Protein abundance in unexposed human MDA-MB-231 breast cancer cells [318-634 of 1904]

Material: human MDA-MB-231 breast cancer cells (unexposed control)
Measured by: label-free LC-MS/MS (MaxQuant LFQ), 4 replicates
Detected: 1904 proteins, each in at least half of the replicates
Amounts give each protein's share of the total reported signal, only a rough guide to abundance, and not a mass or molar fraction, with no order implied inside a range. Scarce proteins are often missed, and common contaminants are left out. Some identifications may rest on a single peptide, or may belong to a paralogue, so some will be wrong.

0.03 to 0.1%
AARS1 [P49588]
ACOT7 [O00154]
ACTR2 [P61160]
ADH5 [P11766]
ADK [P55263]
AKR1B1 [P15121]
ALDH9A1 [P49189]
ANP32B [Q92688]
APEX1 [P27695]
ARF4 [P18085]
ARPC1B [O15143]
ARPC3 [O15145]
ARPC4 [P59998]
ATP5F1B [P06576]
B2M [P61769]
BTF3 [P20290]
BZW1 [Q7L1Q6]
CACYBP [Q9HB71]
CAD [P27708]
CALU [O43852]
CAPN1 [P07384]
CAPRIN1 [Q14444]
CAST [P20810]
CBR1 [P16152]
CCN1 [O00622]
CDC42 [P60953]
CDK1 [P06493]
CNDP2 [Q96KP4]
CNN2 [Q99439]
COPA [P53621]
COPB2 [P35606]
CORO1B [Q9BR76]
COTL1 [Q14019]
CSRP1 [P21291]
CTTN [Q14247]
DCTN1 [Q14203]
DCTN2 [Q13561]
DDAH1 [O94760]
DEK [P35659]
DNM2 [P50570]
EEA1 [Q15075]
EFTUD2 [Q15029]
EHD1 [Q9H4M9]
EIF2S1 [P05198]
EIF2S2 [P20042]
EIF2S3/EIF2S3B [P41091]
EIF3B [P55884]
EIF3E [P60228]
EIF3H [O15372]
EIF3M [Q7L2H7]
EIF4H [Q15056]
EIF5B [O60841]
EIF6 [P56537]
EPRS1 [P07814]
ERO1A [Q96HE7]
FDPS [P14324]
FKBP4 [Q02790]
GBE1 [Q04446]
GCN1 [Q92616]
GFPT1 [Q06210]
GNB1 [P62873]
GSN [P06396]
GSS [P48637]
HDGF [P51858]
HNRNPA0 [Q13151]
HNRNPA3 [P51991]
HNRNPAB [Q99729]
HNRNPDL [O14979]
HNRNPF [P52597]
HNRNPH3 [P31942]
HPRT1 [P00492]
HUWE1 [Q7Z6Z7]
IPO7 [O95373]
KHDRBS1 [Q07666]
KIF5B [P33176]
KPNA2 [P52292]
LAP3 [P28838]
LMNB2 [Q03252]
LTA4H [P09960]
LUC7L2 [Q9Y383]
MARCKS [P29966]
MAT2A [P31153]
MIF [P14174]
MT1X/MT2A/MT1G [P80297]
MVP [Q14764]
MYO1C [O00159]
MYOF [Q9NZM1]
NACA [Q13765]
NAP1L4 [Q99733]
NASP [P49321]
NOLC1 [Q14978]
NPC2 [P61916]
NPEPPS [P55786]
NUDT5 [Q9UKK9]
NUMA1 [Q14980]
OXSR1 [O95747]
PABPC4 [Q13310]
PAFAH1B3 [Q15102]
PDCD5 [O14737]
PDLIM1 [O00151]
PDLIM5 [Q96HC4]
PEPD [P12955]
PFDN5 [Q99471]
PGLS [O95336]
PHB2 [Q99623]
PICALM [Q13492]
PPP1CA [P62136]
PPP2CA [P67775]
PRDX3 [P30048]
PRDX5 [P30044]
PRMT1 [Q99873]
PRPF19 [Q9UMS4]
PSAP [P07602]
PSMA3 [P25788]
PSMA5 [P28066]
PSMA7 [O14818]
PSMB2 [P49721]
PSMB5 [P28074]
PSMB6 [P28072]
PSMB7 [Q99436]
PSMC1 [P62191]
PSMC4 [P43686]
PSMC5 [P62195]
PSMD1 [Q99460]
PSMD12 [O00232]
PSMD13 [Q9UNM6]
PSMD3 [O43242]
PSMD4 [P55036]
PSMD6 [Q15008]
PSMD7 [P51665]
PTGES3 [Q15185]
PTMA [P06454]
PUF60 [Q9UHX1]
QARS1 [P47897]
RAB11B/RAB11A [Q15907]
RALY [Q9UKM9]
RANBP1 [P43487]
RANBP2 [P49792]
RANGAP1 [P46060]
RARS1 [P54136]
RBBP7 [Q16576]
RBM14 [Q96PK6]
RCN1 [Q15293]
RPA1 [P27694]
RPL10A [P62906]
RPL17 [P18621]
RPL21 [P46778]
RPL22 [P35268]
RPL24 [P83731]
RPL26L1 [Q9UNX3]
RPL30 [P62888]
RPL35 [P42766]
RPL37A [P61513]
RPL9 [P32969]
RPS16 [P62249]
RPS21 [P63220]
RPS28 [P62857]
RRBP1 [Q9P2E9]
RTCB [Q9Y3I0]
RUVBL1 [Q9Y265]
RUVBL2 [Q9Y230]
SCP2 [P22307]
SEC31A [O94979]
SEPTIN11 [Q9NVA2]
SEPTIN2 [Q15019]
SEPTIN7 [Q16181]
SEPTIN9 [Q9UHD8]
SERPINB6 [P35237]
SET/SETSIP [Q01105]
SF1 [Q15637]
SF3B2 [Q13435]
SF3B3 [Q15393]
SH3BGRL3 [Q9H299]
SMS [P52788]
SNRNP200 [O75643]
SNRPB/SNRPN [P14678]
SRRM2 [Q9UQ35]
SRSF2 [Q01130]
SRSF6 [Q13247]
SSB [P05455]
STRAP [Q9Y3F4]
SUB1 [P53999]
SUPT16H [Q9Y5B9]
SYNCRIP [O60506]
TBCA [O75347]
TFRC [P02786]
THRAP3 [Q9Y2W1]
TMPO [P42166]
TPR [P12270]
TUBB2A/TUBB2B [Q13885]
TXNRD1 [Q16881]
U2AF1 [Q01081]
UBB [Q3MIH3]
VAT1 [Q99536]
VPS35 [Q96QK1]
WARS1 [P23381]
XPO1 [O14980]
YARS1 [P54577]
YWHAH [Q04917]

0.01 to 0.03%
ACAT1 [P24752]
ACIN1 [Q9UKV3]
ACO1 [P21399]
ACSL4 [O60488]
ACTR1A [P61163]
AHSA1 [O95433]
AK1 [P00568]
AKR1A1 [P14550]
AKR7A2 [O43488]
ANP32E [Q9BTT0]
ANXA7 [P20073]
AP2A1 [O95782]
ARHGAP1 [Q07960]
ARPC2 [O15144]
ARPC5 [O15511]
ATP5F1A [P25705]
BCLAF1 [Q9NYF8]
BUB3 [O43684]
CBX3 [Q13185]
CD44 [P16070]
CFL2 [Q9Y281]
CLTA [P09496]
COLGALT1 [Q8NBJ5]
CPOX [P36551]
CSDE1 [O75534]
DDX17 [Q92841]
DDX46 [Q7L014]
DKC1 [O60832]
DPP3 [Q9NY33]
EIF3G [O75821]
EIF4B [P23588]
EIF5 [P55010]
ELOC [Q15369]
ERH [P84090]
ETF1 [P62495]
FH [P07954]
FSCN1 [Q16658]
FUBP1 [Q96AE4]
GLOD4 [Q9HC38]
GLRX3 [O76003]
GLUD1/GLUD2 [P00367]
GMPS [P49915]
GSPT1 [P15170]
GSTM3 [P21266]
H1-2/H1-3 [P16403]
H3C1 [P68431]
H3C15 [Q71DI3]
HARS1 [P12081]
HCFC1 [P51610]
HDLBP [Q00341]
HK1 [P19367]
HK2 [P52789]
HNRNPUL2 [Q1KMD3]
HSD17B10 [Q99714]
HSP90AB2P [Q58FF8]
IARS1 [P41252]
IDH1 [O75874]
IPO9 [Q96P70]
ITGA3 [P26006]
ITGB1 [P05556]
KPNA6 [O60684]
MTPN [P58546]
MYDGF [Q969H8]
NANS [Q9NR45]
NME1 [P15531]
NSUN2 [Q08J23]
PFDN6 [O15212]
PPME1 [Q9Y570]
PPP1CB [P62140]
PPP1R12A [O14974]
PPP3CA [Q08209]
PRDX4 [Q13162]
PSAT1 [Q9Y617]
PSMB1 [P20618]
PSMB3 [P49720]
PSMD14 [O00487]
PSMD8 [P48556]
PXN [P49023]
RAB5C [P51148]
RBM39 [Q14498]
RPL14 [P50914]
RPL36 [Q9Y3U8]
RPS10-NUDT3 [S4R435]
RPS15A [P62244]
RPS27A [P62979]
S100A16 [Q96FQ6]
SARS1 [P49591]
SERPINB9 [P50453]
SLC3A2 [P08195]
SNRNP70 [P08621]
SNRPC [P09234]
SNRPD3 [P62318]
SNRPF [P62306]
SRP14 [P37108]
SRP72 [O76094]
SRRT [Q9BXP5]
SRSF1 [Q07955]
SSRP1 [Q08945]
SUMO2 [P61956]
SUMO3 [P55854]
TAF15 [Q92804]
TMA7B/TMA7 [A0A024R1R8]
TMOD3 [Q9NYL9]
TNPO1 [Q92973]
TRA2B [P62995]
TRIM25 [Q14258]
U2AF2 [P26368]
UAP1 [Q16222]
UBA6 [A0AVT1]
UBE2V1 [Q13404]
UCHL3 [P15374]
UGP2 [Q16851]
UPF1 [Q92900]
USP14 [P54578]
USP5 [P45974]
XPO5 [Q9HAV4]
ZNF185 [O15231]
ZYX [Q15942]